**Zymomonas mobilis Aldo/keto reductase (ZMO0062)**

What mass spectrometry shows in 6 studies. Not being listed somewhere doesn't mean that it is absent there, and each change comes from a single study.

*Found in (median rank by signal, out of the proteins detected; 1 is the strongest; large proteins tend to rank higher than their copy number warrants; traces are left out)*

  cultured cells — #540 of 1500 (6 studies, 510 to 560)

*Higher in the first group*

  cellobiose-adapted growth vs glucose growth [cell pellets of Zymomonas mobilis ZM4 expressing Caulobacter crescentus glycosyl hydrolase GH3]: 3× (n=3)
  cellobiose-adapted growth vs glucose growth [extracellular fraction (culture supernatant) of Zymomonas mobilis ZM4 expressing Caulobacter crescentus glycosyl hydrolase GH3]: 3.2× (n=3)
  sucrose-adapted growth vs glucose growth [extracellular fraction (culture supernatant) of Zymomonas mobilis ZM4 expressing Caulobacter crescentus glycosyl hydrolase GH3]: 2× (n=3)
  0.3 M ethanol vs untreated minimal medium [Zymomonas mobilis ZM4 cultures grown anaerobically]: 1.6× (n=3)
  0.6 M ethanol vs untreated minimal medium [Zymomonas mobilis ZM4 cultures grown anaerobically]: 1.7× (n=3)
  0.8 M ethanol vs untreated minimal medium [Zymomonas mobilis ZM4 cultures grown anaerobically]: 1.7× (n=3)
  0.1 M isobutanol vs untreated minimal medium [Zymomonas mobilis ZM4 cultures grown anaerobically]: 1.7× (n=4)
  0.15 M isobutanol vs untreated minimal medium [Zymomonas mobilis ZM4 cultures grown anaerobically]: 2.1× (n=4)

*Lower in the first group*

  100% hydrolysate vs minimal medium [Zymomonas mobilis ZM4 cultures grown anaerobically]: 1.5× (n=3)